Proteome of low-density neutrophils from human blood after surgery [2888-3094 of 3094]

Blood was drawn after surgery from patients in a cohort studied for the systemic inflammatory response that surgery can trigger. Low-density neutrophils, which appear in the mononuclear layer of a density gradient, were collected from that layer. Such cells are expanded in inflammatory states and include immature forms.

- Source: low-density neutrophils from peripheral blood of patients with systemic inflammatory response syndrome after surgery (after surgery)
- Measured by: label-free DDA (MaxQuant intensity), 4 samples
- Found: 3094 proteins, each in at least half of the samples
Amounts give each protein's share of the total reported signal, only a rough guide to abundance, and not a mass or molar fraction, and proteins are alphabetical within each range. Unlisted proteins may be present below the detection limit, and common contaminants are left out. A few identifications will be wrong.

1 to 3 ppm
gene name	protein name
ABCB10	ATP-binding cassette sub-family B member 10, mitochondrial
ACYP1	Acylphosphatase-1
AHCTF1	Protein ELYS
ANAPC7	Anaphase-promoting complex subunit 7
APCS	Serum amyloid P-component
ARID1A	AT-rich interactive domain-containing protein 1A
ARMH3	Armadillo-like helical domain-containing protein 3
ARPP19	cAMP-regulated phosphoprotein 19
BIRC6	Dual E2 ubiquitin-conjugating enzyme/E3 ubiquitin-protein ligase BIRC6
BRAP	BRCA1-associated protein
BRIX1	Ribosome biogenesis protein BRX1 homolog
CARD6	Caspase recruitment domain-containing protein 6
CASP2	Caspase-2
CCNDBP1	Cyclin-D1-binding protein 1
CEMIP2	Cell surface hyaluronidase CEMIP2
CENPC	Centromere protein C
CEP250	Centrosome-associated protein CEP250
CLEC4E	C-type lectin domain family 4 member E
CRISPLD2	Cysteine-rich secretory protein LCCL domain-containing 2
CRK	Adapter molecule crk
DCTD	Deoxycytidylate deaminase
DCUN1D5	DCN1-like protein 5
DDX55	ATP-dependent RNA helicase DDX55
DFFA	DNA fragmentation factor subunit alpha
DHX36	ATP-dependent DNA/RNA helicase DHX36
DICER1	Endoribonuclease Dicer
DIS3L2	DIS3-like exonuclease 2
EIF1B	Eukaryotic translation initiation factor 1b
EIF2D	Eukaryotic translation initiation factor 2D
ELL	RNA polymerase II elongation factor ELL
ELOVL1	Very long chain fatty acid elongase 1
ELP3	Elongator complex protein 3
ERGIC3	Endoplasmic reticulum-Golgi intermediate compartment protein 3
EXOSC6	Exosome complex component MTR3
FNBP4	Formin-binding protein 4
FPR2	N-formyl peptide receptor 2
FTSJ3	pre-rRNA 2'-O-ribose RNA methyltransferase FTSJ3
GBP5	Guanylate-binding protein 5
GCC2	GRIP and coiled-coil domain-containing protein 2
GOSR1	Golgi SNAP receptor complex member 1
GSKIP	GSK3B-interacting protein
GTPBP4	GTP-binding protein 4
HACD3	Very-long-chain (3R)-3-hydroxyacyl-CoA dehydratase 3
HCCS	Holocytochrome c-type synthase
HEATR1	HEAT repeat-containing protein 1
HECTD3	E3 ubiquitin-protein ligase HECTD3
HSPBP1	Hsp70-binding protein 1
INTS14	Integrator complex subunit 14
INTS4	Integrator complex subunit 4
IRF5	Interferon regulatory factor 5
ITGAX	Integrin alpha-X
ITGB1	Integrin beta-1
ITGB3	Integrin beta-3
KDM2A	Lysine-specific demethylase 2A
KDM5A	Lysine-specific demethylase 5A
KMT2D	Histone-lysine N-methyltransferase 2D
LARP4B	La-related protein 4B
LARP7	La-related protein 7
LMBRD1	Lysosomal cobalamin transport escort protein LMBD1
LRPAP1	Alpha-2-macroglobulin receptor-associated protein
LRRC41	Leucine-rich repeat-containing protein 41
MBD1	Methyl-CpG-binding domain protein 1
MCTP2	Multiple C2 and transmembrane domain-containing protein 2
MEN1	Menin
MIA3	Transport and Golgi organization protein 1 homolog
MORC3	MORC family CW-type zinc finger protein 3
MRPL17	Large ribosomal subunit protein bL17m
MRPL37	Large ribosomal subunit protein mL37
MRPL38	Large ribosomal subunit protein mL38
MRPL47	Large ribosomal subunit protein uL29m
MRPS27	Small ribosomal subunit protein mS27
MX2	Interferon-induced GTP-binding protein Mx2
MYG1	MYG1 exonuclease
MYH11	Myosin-11
NDUFA12	NADH dehydrogenase [ubiquinone] 1 alpha subcomplex subunit 12
NOC2L	Nucleolar complex protein 2 homolog
NOLC1	Nucleolar and coiled-body phosphoprotein 1
NTPCR	Cancer-related nucleoside-triphosphatase
NUBP2	Cytosolic Fe-S cluster assembly factor NUBP2
PGGT1B	Geranylgeranyl transferase type-1 subunit beta
PGM2L1	Glucose 1,6-bisphosphate synthase
PIK3CB	Phosphatidylinositol 4,5-bisphosphate 3-kinase catalytic subunit beta isoform
PILRA	Paired immunoglobulin-like type 2 receptor alpha
PLCL2	Inactive phospholipase C-like protein 2
POLDIP3	Polymerase delta-interacting protein 3
POLR2I	DNA-directed RNA polymerase II subunit RPB9
PPP1R12C	Protein phosphatase 1 regulatory subunit 12C
PPP2R5D	Serine/threonine-protein phosphatase 2A 56 kDa regulatory subunit delta isoform
PPP3CB	Serine/threonine-protein phosphatase 2B catalytic subunit beta isoform
PPP6R2	Serine/threonine-protein phosphatase 6 regulatory subunit 2
PTGES2	Prostaglandin E synthase 2
PTPN18	Tyrosine-protein phosphatase non-receptor type 18
RAB37	Ras-related protein Rab-37
RASA2	Ras GTPase-activating protein 2
RBM10	RNA-binding protein 10
REPS1/REPS2	RalBP1-associated Eps domain-containing protein 1
RETREG2	Reticulophagy regulator 2
RMND5A	E3 ubiquitin-protein transferase RMND5A
RPAP3	RNA polymerase II-associated protein 3
SAP30BP	SAP30-binding protein
SBNO1	Protein strawberry notch homolog 1
SDR39U1	Epimerase family protein SDR39U1
SEC24B	Protein transport protein Sec24B
SELENOO	Protein adenylyltransferase SelO, mitochondrial
SEPHS2	Selenide, water dikinase 2
SLC12A6	Solute carrier family 12 member 6
SLC25A1	Tricarboxylate transport protein, mitochondrial
SLFN5	Schlafen family member 5
SMARCC1	SWI/SNF complex subunit SMARCC1
SOWAHD	Ankyrin repeat domain-containing protein SOWAHD
SPAST	Spastin
SSH2	Protein phosphatase Slingshot homolog 2
STEAP4	Metalloreductase STEAP4
STX8	Syntaxin-8
TBC1D1	TBC1 domain family member 1
TBCD	Tubulin-specific chaperone D
TERF2	Telomeric repeat-binding factor 2
THOC5	THO complex subunit 5
TIGAR	Fructose-2,6-bisphosphatase TIGAR
TMT1B	Thiol S-methyltransferase TMT1B
TRAPPC11	Trafficking protein particle complex subunit 11
TRIM33	E3 ubiquitin-protein ligase TRIM33
TRIR	Telomerase RNA component interacting RNase
TRMT2A	tRNA (uracil-5-)-methyltransferase homolog A
TRPV2	Transient receptor potential cation channel subfamily V member 2
TTC1	Tetratricopeptide repeat protein 1
TXLNA	Alpha-taxilin
UBAP1	Ubiquitin-associated protein 1
UBE2F	NEDD8-conjugating enzyme UBE2F
USP19	Ubiquitin carboxyl-terminal hydrolase 19
VPS37C	Vacuolar protein sorting-associated protein 37C
VPS53	Vacuolar protein sorting-associated protein 53 homolog
WDHD1	WD repeat and HMG-box DNA-binding protein 1
XRCC4	DNA repair protein XRCC4
YBX3	Y-box-binding protein 3
YIF1B	Protein YIF1B
ZNF622	Cytoplasmic 60S subunit biogenesis factor ZNF622

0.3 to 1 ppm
symbol	description
ABAT	4-aminobutyrate aminotransferase, mitochondrial
ACOT7	Cytosolic acyl coenzyme A thioester hydrolase
ADAM9	Disintegrin and metalloproteinase domain-containing protein 9
B3GNT8	UDP-GlcNAc:betaGal beta-1,3-N-acetylglucosaminyltransferase 8
CHCHD4	Mitochondrial intermembrane space import and assembly protein 40
CLASP1	CLIP-associating protein 1
CLCN7	H(+)/Cl(-) exchange transporter 7
CLPTM1	Putative lipid scramblase CLPTM1
CSNK1G2/CSNK1G3	Casein kinase I isoform gamma-2
DENND4B	DENN domain-containing protein 4B
DHX29	ATP-dependent RNA helicase DHX29
DHX30	ATP-dependent RNA helicase DHX30
DIDO1	Death-inducer obliterator 1
DNAJC1	DnaJ homolog subfamily C member 1
EIF4G3	Eukaryotic translation initiation factor 4 gamma 3
EMC7	Endoplasmic reticulum membrane protein complex subunit 7
EPX	Eosinophil peroxidase
FDFT1	Squalene synthase
FYCO1	FYVE and coiled-coil domain-containing protein 1
GOLGA5	Golgin subfamily A member 5
GPCPD1	Glycerophosphocholine phosphodiesterase GPCPD1
HTT	Huntingtin
ITPRID2	Protein ITPRID2
LILRA5	Leukocyte immunoglobulin-like receptor subfamily A member 5
LRSAM1	E3 ubiquitin-protein ligase LRSAM1
LYAR	Cell growth-regulating nucleolar protein
MAEA	E3 ubiquitin-protein transferase MAEA
MAP4K4	Mitogen-activated protein kinase kinase kinase kinase 4
MBOAT2	Membrane-bound glycerophospholipid O-acyltransferase 2
MTF1	Metal regulatory transcription factor 1
MTX1	Metaxin-1
NAIP	Baculoviral IAP repeat-containing protein 1
NDUFA7	NADH dehydrogenase [ubiquinone] 1 alpha subcomplex subunit 7
NHSL2	NHS-like protein 2
NNMT	Nicotinamide N-methyltransferase
NTMT1	N-terminal Xaa-Pro-Lys N-methyltransferase 1
NUP37	Nucleoporin Nup37
ORC3	Origin recognition complex subunit 3
OS9	Protein OS-9
PLAU	Urokinase-type plasminogen activator
PPFIA1	Liprin-alpha-1
PPP1R14B	Protein phosphatase 1 regulatory subunit 14B
PWP2	Periodic tryptophan protein 2 homolog
RAC3	Ras-related C3 botulinum toxin substrate 3
RBP7	Retinoid-binding protein 7
RIF1	Telomere-associated protein RIF1
SBF1	Myotubularin-related protein 5
SEC24A	Protein transport protein Sec24A
SEL1L	Protein sel-1 homolog 1
SLC4A1AP	Kanadaptin
TBC1D2	TBC1 domain family member 2A
TBC1D22B	TBC1 domain family member 22B
TDP1	Tyrosyl-DNA phosphodiesterase 1
TRMT1L	tRNA (guanine(27)-N(2))-dimethyltransferase
UNC93B1	Protein unc-93 homolog B1
VCPIP1	Deubiquitinating protein VCPIP1
VIRMA	Protein virilizer homolog
WDR12	Ribosome biogenesis protein WDR12

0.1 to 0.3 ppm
gene name	protein
ARHGAP27	Rho GTPase-activating protein 27
BACH1	Transcription regulator protein BACH1
DOCK10	Dedicator of cytokinesis protein 10
F5	Coagulation factor V
FBXO9	F-box only protein 9
FSTL3	Follistatin-related protein 3
KIF4A	Chromosome-associated kinesin KIF4A
OGFRL1	Opioid growth factor receptor-like protein 1
PAXBP1	PAX3- and PAX7-binding protein 1
PNPLA6	Patatin-like phospholipase domain-containing protein 6
PRUNE2	Protein prune homolog 2
SULF2	Extracellular sulfatase Sulf-2